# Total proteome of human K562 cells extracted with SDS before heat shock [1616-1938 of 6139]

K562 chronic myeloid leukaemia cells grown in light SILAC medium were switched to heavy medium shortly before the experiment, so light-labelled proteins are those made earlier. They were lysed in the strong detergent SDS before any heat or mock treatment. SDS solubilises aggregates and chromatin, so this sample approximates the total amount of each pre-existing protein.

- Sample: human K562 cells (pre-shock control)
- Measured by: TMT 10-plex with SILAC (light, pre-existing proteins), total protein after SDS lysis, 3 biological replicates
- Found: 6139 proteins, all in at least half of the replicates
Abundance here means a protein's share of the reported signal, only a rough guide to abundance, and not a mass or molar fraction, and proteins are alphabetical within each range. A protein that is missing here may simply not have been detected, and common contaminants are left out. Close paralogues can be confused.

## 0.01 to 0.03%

- AARS2
- AATF
- ABCD3
- ACOX1
- ACSL1
- ADD1
- AGO2
- AK1
- AKR1C1
- AKR7A2
- AKT2
- ALDH16A1
- ALDH18A1
- ANAPC5
- ANXA3
- ARF4
- ARF5
- ARFIP1
- ARHGAP1
- ARHGAP17
- ARID4B
- ARMC6
- ARMT1
- ARPC4
- ARPC5
- ASNA1
- ATAD2
- ATP13A1
- ATP2A3
- ATP6V0D1
- BANF1
- BCAS2
- BCL2L13
- BPTF
- BRD4
- BROX
- C19orf53
- CAST
- CC2D1A
- CCDC12
- CCDC6
- CDC23
- CDC42BPA
- CDCA8
- CDK6
- CHAF1B
- CHEK1
- CHID1
- CHML
- CHP1
- CISD2
- CLPB
- CLTB
- CNOT10
- CNOT2
- COA7
- COIL
- COLGALT1
- COPZ1
- CORO1A
- CPPED1
- CPT2
- CSNK2B
- CSTF1
- CTBP1
- CTNNBL1
- CYC1
- CYFIP1
- DAZAP1
- DBNL
- DDX47
- DFFA
- DGCR8
- DHCR24
- DHODH
- DHX37
- DNAJC10
- DRG2
- ECI1
- ECI2
- EEFSEC
- EIF2AK2
- EIF2B2
- EIF2B4
- EIF2D
- EIF3F
- EP400
- ERCC3
- ERCC6L
- ERI1
- EXOSC8
- FAH
- FAM50A
- FDFT1
- FKBP3
- G3V599
- GALK2
- GCLM
- GEMIN4
- GGH
- GHITM
- GLMN
- GNL1
- GNPAT
- GNPDA1
- GOLPH3
- GOSR1
- GRWD1
- GSTK1
- GTF2E2
- GTF3C5
- GTPBP10
- H2AX
- HEXA
- HEXB
- HGH1
- HIRA
- HM13
- HMGN1
- HNRNPLL
- HSD17B11
- HSD17B12
- HSDL2
- IKBIP
- ILKAP
- IMPDH1
- INCENP
- INTS1
- INTS13
- IPO8
- IRF2BP1
- IRGQ
- ISCU
- ITGB1
- IWS1
- KPNA1
- LARS2
- LMAN2
- LRPAP1
- LRRC57
- LSG1
- LSM14A
- LSM2
- LUZP1
- LYPLA1
- LYPLA2
- LZIC
- MAP2K2
- MAP3K4
- MBOAT7
- MCMBP
- MECP2
- MED17
- MFAP1
- MICALL2
- MKRN2
- MORC2
- MRPL11
- MRPL19
- MRPL2
- MRPL38
- MRPS2
- MRPS22
- MRPS35
- MSH3
- MTHFR
- MTIF2
- MYO1C
- MYO6
- MYO9B
- NARS2
- NCOA5
- NDUFB10
- NELFE
- NFKB1
- NLE1
- NLRP2
- NMI
- NOL9
- NOM1
- NQO2
- NSRP1
- NT5C3A
- NUCKS1
- NUP37
- NUSAP1
- NVL
- NXF1
- OTUD6B
- OXSR1
- PAIP1
- PANK4
- PDCD6
- PDHB
- PDLIM7
- PFDN1
- PFKL
- PGP
- PIN4
- PLAA
- PLCB3
- POLE
- PPA2
- PPFIA1
- PPP1R9B
- PPP4R1
- PPP6C
- PRC1
- PRDX5
- PREPL
- PRKAR1A
- PRKAR2A
- PRRC1
- PSMB6
- PSMD4
- PSMD9
- PSMG1
- PTER
- PTK2
- PUM1
- PWP2
- PYCR1
- PYCR2
- PYGB
- QKI
- QNG1
- RAB1A
- RAB27A
- RAB2A
- RAB5C
- RAB6A
- RABEP1
- RAD23B
- RAD51
- RAE1
- RAP1GDS1
- RARS2
- RBM19
- RDH13
- RFC1
- RHOG
- RIOK2
- RMND5A
- RPL19
- RPL36
- RPL37A
- RPS15A
- RREB1
- RRP15
- RUFY1
- SACM1L
- SAR1A
- SARS2
- SCAMP3
- SCYL2
- SEC24A
- SEC62
- SEPT5
- SEPT8
- SERPINB9
- SF1
- SKP1
- SNAP29
- SNCG
- SNRNP40
- SNRPB
- SNRPB2
- SNRPD3
- SNX1
- SORD
- SPTLC1
- SRFBP1
- SRSF10
- SSR3
- STAU2
- STK26
- STXBP3
- SUMO1
- SUN1
- TAB1
- TAOK3
- TATDN1
- TBC1D15
- TELO2
- THOC3
- TM9SF4
- TNPO1
- TOE1
- TRA2A
- TRAPPC4
- TRIP11
- TRIP13
- TRMT1
- TTK
- TUBB6
- TUBGCP2
- TWF2
- TXNDC5
- TXNL1
- UBA3
- UCK2
- UHRF1
- UQCRC1
- UQCRFS1
- USP16
- VAPB
- VDAC3
- VPS13C
- WAPL
- WDR33
- WDR46
- WDR5
- WDR70
- WNK1
- XPC
- XRN1
- YTHDC2
- YTHDF2
- ZC3H7A
- ZC3HC1
- ZMYM4
- ZNF609
- ZNF622